## Protein composition of tear fluid from young male C57BL/6 mice [1-265 of 1062]

Tear fluid was collected from both eyes of individual young adult male C57BL/6 mice, aged 8 to 10 weeks, and combined per animal. Proteins were identified and quantified by data-independent acquisition mass spectrometry. Mouse tears are produced mainly by the lacrimal glands and also carry material from the corneal and conjunctival surface.

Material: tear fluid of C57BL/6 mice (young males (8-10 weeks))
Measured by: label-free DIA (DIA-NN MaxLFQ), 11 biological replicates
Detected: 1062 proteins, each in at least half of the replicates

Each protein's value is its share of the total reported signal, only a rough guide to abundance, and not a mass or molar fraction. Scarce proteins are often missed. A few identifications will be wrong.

Obp1a: 460000 ppm; Scgb2b2: 240000 ppm; Pip: 58000 ppm; Scgb2b24: 47000 ppm, detected in 10 of 11; Mup4: 32000 ppm; Wfdc12: 19000 ppm; Obp1b: 19000 ppm; Dnase1: 12000 ppm; Krt76: 9800 ppm; Lpo: 6900 ppm; Gsto1: 6900 ppm; Aldh3a1: 5200 ppm; Scgb2b20: 4300 ppm; Krt5: 3400 ppm; Leg1: 2400 ppm.
Actb/Actg1: 1700 ppm; Krt42: 1500 ppm; Mup5: 1200 ppm; Hp: 1100 ppm; H4c1: 1000 ppm; Krt15: 1000 ppm; Krt75: 880 ppm; Agr2: 830 ppm; Pdia3: 710 ppm; Tkt: 710 ppm; Krt12: 690 ppm; Gsta4: 650 ppm; Ltf: 620 ppm; Krt16: 610 ppm; Actbl2: 540 ppm.
Krt17: 520 ppm; Jup: 510 ppm; Upp1: 490 ppm; Krt6b: 470 ppm; Ca6: 470 ppm; Krt79: 440 ppm; Qsox1: 390 ppm; B2m: 370 ppm; Anp32a: 360 ppm; Clic1: 330 ppm; Wdr1: 290 ppm; Eef1a1: 290 ppm; Tmsb4x: 280 ppm; Psap: 270 ppm; Pigr: 260 ppm.
Fgg: 250 ppm; Prdx5: 250 ppm; Adh7: 240 ppm; Tubb5: 240 ppm; Sfn: 230 ppm; Alb: 220 ppm; S100a6: 220 ppm; Mup17: 220 ppm; Bpifb9a: 220 ppm; Klk1b11: 210 ppm; Mfge8: 210 ppm; Hexb: 210 ppm; Krt6a: 210 ppm; Anxa2: 210 ppm; Nucb2: 200 ppm.
Gsn: 200 ppm; Mup3: 180 ppm; Mucl2: 180 ppm, detected in 10 of 11; Prdx6: 180 ppm; Krt36: 180 ppm; Psma4: 170 ppm; Asprv1: 170 ppm; Hspb1: 170 ppm; Clic3: 170 ppm, detected in 10 of 11; Aldh3b2: 160 ppm; Ig heavy chain V region AC38 205.12 (P06330): 160 ppm; Kprp: 160 ppm, detected in 9 of 11; Hspa1l: 160 ppm; Nccrp1: 160 ppm; Adh1: 150 ppm.
Ppia: 150 ppm; Hspa8: 140 ppm; Mup20: 140 ppm; Serpinb5: 140 ppm; Man1a1: 140 ppm; Gapdh: 130 ppm; Psma1: 130 ppm; Dmbt1: 130 ppm; Ywhaz: 130 ppm; Clu: 120 ppm; Ptgr1: 120 ppm; Plbd1: 120 ppm, detected in 10 of 11; Prdx1: 120 ppm; Aqp5: 120 ppm; Ube2r2: 120 ppm, detected in 9 of 11.
Anxa1: 110 ppm; Krt19: 110 ppm; Krt13: 110 ppm; Npepps: 110 ppm; Obp2a: 110 ppm; Krt24: 100 ppm; Plet1: 100 ppm; Rbp2: 100 ppm; Rpl13: 99 ppm, detected in 7 of 11; Ctsl: 94 ppm; Hspa5: 93 ppm; Tgm2: 91 ppm; Txn: 90 ppm; Tcn2: 88 ppm; Ig alpha chain C region (P01878): 88 ppm.
Calml3: 84 ppm; Mif: 84 ppm; Actr1a: 82 ppm; Trim29: 82 ppm; Dsp: 82 ppm; Dstn: 82 ppm; Psca: 81 ppm; Tuba3a: 80 ppm; Gdpd3: 80 ppm, detected in 10 of 11; Capg: 78 ppm; Hspa1b: 75 ppm; Ppib: 74 ppm; Anxa8: 74 ppm; Jchain: 73 ppm; Hbb-b1: 71 ppm.
Psme2: 70 ppm; Copb2: 69 ppm; P4hb: 69 ppm; Ctsd: 68 ppm; Fam3d: 68 ppm; Bglap3: 68 ppm; Srpra: 67 ppm, detected in 8 of 11; Tuba1c: 67 ppm; Cpne3: 66 ppm; H2bc7/H2bc3/H2bc12/…: 66 ppm; Hba: 65 ppm; Evpl: 65 ppm; Arg1: 64 ppm; Rps27a: 64 ppm; Nucb1: 64 ppm.
Akr1b1: 63 ppm; Actn4: 63 ppm; Pkm: 63 ppm; Myh14: 62 ppm; Eno1: 61 ppm; Krt84: 61 ppm; Ldha: 59 ppm; Ddah1: 58 ppm, detected in 7 of 11; Acly: 57 ppm; H3-5/H3c1/H3c2/…: 55 ppm; Cndp2: 55 ppm; Tubb4b: 54 ppm; Rpl6: 53 ppm; Rnh1: 53 ppm; Mdh1: 53 ppm.
Nans: 52 ppm; Hsp90ab1: 52 ppm; Azgp1: 52 ppm; Plcd1: 51 ppm; Anxa5: 51 ppm; Klk1: 49 ppm; Cstb: 48 ppm; Krt26: 46 ppm, detected in 10 of 11; Hsp90b1: 45 ppm; Mydgf: 45 ppm; Prdx2: 45 ppm; Txndc17: 44 ppm; Gns: 44 ppm, detected in 10 of 11; Lta4h: 43 ppm; Ppa1: 42 ppm.
Efhd2: 41 ppm; Rack1: 41 ppm; Akr1b7: 41 ppm; Psmb6: 41 ppm; Gyg1: 41 ppm; Lgals3: 40 ppm; Flg2: 40 ppm; G6pdx: 40 ppm; Dnajc3: 39 ppm; Pkp1: 39 ppm; Ppl: 39 ppm; Krt77: 38 ppm; Flg: 38 ppm; Vdac3: 38 ppm; Capn2: 38 ppm.
Gsta2: 38 ppm; Pfn1: 37 ppm; S100a11: 37 ppm; Rab14: 37 ppm, detected in 10 of 11; Nme1: 36 ppm; Adss2: 36 ppm; Tpi1: 36 ppm; Klk1b9: 35 ppm; Atp5f1a: 35 ppm; Sod1: 35 ppm; Grn: 35 ppm; Atox1: 35 ppm; Inpp1: 34 ppm, detected in 9 of 11; Srsf1: 33 ppm, detected in 10 of 11; Psmc3: 33 ppm, detected in 7 of 11.
Eif4a1: 33 ppm; Pebp1: 33 ppm; Cdsn: 32 ppm; Selenof: 32 ppm; Mvp: 32 ppm; Rpl23a: 32 ppm; Uchl3: 32 ppm; Eef2: 31 ppm; Uba1: 31 ppm; Capn1: 30 ppm; Pnp: 30 ppm; Os9: 30 ppm; Aldoa: 30 ppm; Ezr: 30 ppm; Sh3bgrl3: 29 ppm.
Muc4: 28 ppm; Hpx: 28 ppm; Calm1/Calm2/Calm3: 28 ppm; Vdac1: 28 ppm; Hopx: 28 ppm; Vcl: 28 ppm; Rab1a: 28 ppm; A2ml1: 28 ppm; Iqgap1: 28 ppm; Hyou1: 28 ppm; Gdi2: 27 ppm, detected in 10 of 11; Gda: 27 ppm; Tuba4a: 26 ppm; Ap1b1: 26 ppm, detected in 9 of 11; Hnrnpm: 26 ppm, detected in 7 of 11.
Pls3: 26 ppm; Pkp3: 26 ppm; Myl12b: 26 ppm; Sars1: 26 ppm, detected in 9 of 11; Gal3st2: 25 ppm; Krt14: 25 ppm; Serpinb11: 25 ppm; Taldo1: 25 ppm; Oxr1: 25 ppm; Rpl4: 24 ppm, detected in 8 of 11; Pgk1: 24 ppm; Ywhab: 24 ppm; Mup1: 23 ppm; Urah: 23 ppm; Pglyrp1: 23 ppm.
Capns1: 23 ppm; Nme2: 23 ppm, detected in 10 of 11; Krt73: 23 ppm, detected in 9 of 11; Hspa2: 23 ppm, detected in 10 of 11; Lgals3bp: 23 ppm; Sri: 22 ppm; Sil1: 22 ppm; Rpl22: 22 ppm, detected in 10 of 11; Park7: 22 ppm; Pgd: 22 ppm; Dsg1b: 22 ppm; Esp1: 22 ppm; Ctsb: 22 ppm; Pgm2: 21 ppm, detected in 9 of 11; Ctsc: 21 ppm.
H1-4: 21 ppm; Ola1: 21 ppm; S100a14: 21 ppm; Gmppb: 21 ppm, detected in 10 of 11; Psmc6: 20 ppm, detected in 8 of 11; Vps35: 20 ppm; Snx2: 20 ppm, detected in 7 of 11; Nagk: 20 ppm; Scin: 20 ppm; Myl6: 20 ppm.

Secreted lacrimal products lead the list: odorant-binding protein 1a, secretoglobin 2B family members, prolactin-inducible protein and major urinary protein 4. Corneal keratin 12 and the corneal crystallin Aldh3a1 reflect the ocular surface epithelium. Collection from the eye surface can also pick up keratins from surrounding epithelium and eyelid skin.